Title: rplE Large ribosomal subunit protein uL5, Enterococcus faecalis

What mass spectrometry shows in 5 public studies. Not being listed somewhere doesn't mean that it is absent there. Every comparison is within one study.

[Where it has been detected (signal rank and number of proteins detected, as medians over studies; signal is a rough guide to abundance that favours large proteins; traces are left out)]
- cultured cells; no. 44 of 1700 (3 studies, 14 to 63)
- biofilm (Proteus mirabilis with Enterococcus faecalis); no. 78 of 5000 (1 study)

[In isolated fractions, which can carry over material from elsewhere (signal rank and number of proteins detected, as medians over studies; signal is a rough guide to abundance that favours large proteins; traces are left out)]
- cultured cells, soluble fraction; no. 31 of 1500 (1 study)